# DUF1 (DUB-associated factor 1) in Saccharomyces cerevisiae

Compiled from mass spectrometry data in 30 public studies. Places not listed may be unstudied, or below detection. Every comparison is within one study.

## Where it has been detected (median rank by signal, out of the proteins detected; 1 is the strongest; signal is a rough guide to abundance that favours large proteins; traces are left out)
  colonies  no. 400 of 2500 (1 study)
  cultured cells  no. 1700 of 3800 (20 studies, middle half 1500 to 2100)

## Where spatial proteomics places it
  cytosol  yeast cells

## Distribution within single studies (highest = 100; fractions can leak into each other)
  fractions of cultured cells: ER membranes, Rtn1 immunoisolation 100, crude membranes 85, whole 70, carbonate-washed membranes 47

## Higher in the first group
  tunicamycin (4 h) vs untreated — wild-type Saccharomyces cerevisiae cells grown in SCD medium — 6.7× (n=4)
  tunicamycin (4 h) vs untreated, in rpn4 deletion cells — wild-type Saccharomyces cerevisiae cells grown in SCD medium — 4.4× (n=4)
  ups1Δ vs wild type — Saccharomyces cerevisiae cells grown in synthetic complete glucose medium — 1.5× (n=4)
  2 h glycerol at 37°C vs glucose, wild type — Saccharomyces cerevisiae BY4741 cells — 1.6× (n=4)
  37 °C vs 23 °C in wild type — mitochondria isolated from Saccharomyces cerevisiae YPH499 cells — 1.7× (n=4)

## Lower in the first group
  two-compartment scale-down system with glucose gradients vs single well-mixed chemostat — glucose-limited chemostat cultures of Saccharomyces cerevisiae CEN.PK113-7D — 1.6× (n=18)
  2 h recovery vs YPE growth, wild type — Saccharomyces cerevisiae cells — 1.7× (n=3)

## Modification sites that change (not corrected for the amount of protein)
  S1089 phosphorylation (Q99247): 8 days of starvation vs exponential growth, both untreated — Saccharomyces cerevisiae cells grown in SD medium — quantified only in day 8 untreated (n=3)
  S1104 phosphorylation (Q99247): 8 days of starvation vs exponential growth, both untreated — Saccharomyces cerevisiae cells grown in SD medium — quantified only in day 8 untreated (n=3)
  S649 phosphorylation (Q99247): rapamycin for 1 h vs untreated, in npr1 deletion cells — Saccharomyces cerevisiae cells grown in synthetic dextrose complete medium — 2.6× higher (n=3)
  S649 phosphorylation (Q99247): nitrogen starvation vs exponential growth, wild type — Saccharomyces cerevisiae wild-type cells grown in synthetic dextrose complete medium — 1.8× higher (n=6)
  S668 phosphorylation (Q99247): starvation vs exponential growth — Saccharomyces cerevisiae BY4741 cells — 26× higher (n=2)
  S669 phosphorylation (Q99247): nitrogen starvation vs exponential growth, wild type — Saccharomyces cerevisiae wild-type cells grown in synthetic dextrose complete medium — 1.7× lower (n=6)
  S669 phosphorylation (Q99247): starvation vs exponential growth — Saccharomyces cerevisiae BY4741 cells — 18× higher (n=2)
  S724 phosphorylation (Q99247): rapamycin for 1 h vs untreated, in npr1 deletion cells — Saccharomyces cerevisiae cells grown in synthetic dextrose complete medium — 3.3× higher (n=3)
  S748 phosphorylation (Q99247): 8 days of starvation vs exponential growth, both untreated — Saccharomyces cerevisiae cells grown in SD medium — 11× higher (n=3)
  S748 phosphorylation (Q99247): starvation vs exponential growth — Saccharomyces cerevisiae BY4741 cells — 6.2× higher (n=2)
  S763 phosphorylation (Q99247): nitrogen starvation vs exponential growth, wild type — Saccharomyces cerevisiae wild-type cells grown in synthetic dextrose complete medium — 5.4× higher (n=6)
  S763 phosphorylation (Q99247): starvation vs exponential growth — Saccharomyces cerevisiae BY4741 cells — 6.8× higher (n=2)
  S764 phosphorylation (Q99247): nitrogen starvation vs exponential growth, wild type — Saccharomyces cerevisiae wild-type cells grown in synthetic dextrose complete medium — 6.5× higher (n=6)
  S767 phosphorylation (Q99247): starvation vs exponential growth — Saccharomyces cerevisiae BY4741 cells — 20× higher (n=2)
  S771 phosphorylation (Q99247): nitrogen starvation vs exponential growth, wild type — Saccharomyces cerevisiae wild-type cells grown in synthetic dextrose complete medium — 1.6× higher (n=6)
  S771 phosphorylation (Q99247): starvation vs exponential growth — Saccharomyces cerevisiae BY4741 cells — 9.3× higher (n=2)
  T688 and/or T693 phosphorylation (Q99247): 8 days of starvation vs exponential growth, both untreated — Saccharomyces cerevisiae cells grown in SD medium — quantified only in day 8 untreated (n=3)
  T689 phosphorylation (Q99247): 8 days of starvation vs exponential growth, both untreated — Saccharomyces cerevisiae cells grown in SD medium — quantified only in day 8 untreated (n=3)
  T693 phosphorylation (Q99247): rapamycin for 1 h vs untreated, in npr1 deletion cells — Saccharomyces cerevisiae cells grown in synthetic dextrose complete medium — 3.3× higher (n=3)
  T693 phosphorylation (Q99247): nitrogen starvation vs exponential growth, wild type — Saccharomyces cerevisiae wild-type cells grown in synthetic dextrose complete medium — 3.1× higher (n=6)
  T728 phosphorylation (Q99247): rapamycin for 1 h vs untreated, in npr1 deletion cells — Saccharomyces cerevisiae cells grown in synthetic dextrose complete medium — 2.7× higher (n=3)
  T728 phosphorylation (Q99247): nitrogen starvation vs exponential growth, wild type — Saccharomyces cerevisiae wild-type cells grown in synthetic dextrose complete medium — 2.1× higher (n=6)
  T774 phosphorylation (Q99247): starvation vs exponential growth — Saccharomyces cerevisiae BY4741 cells — 6.3× higher (n=2)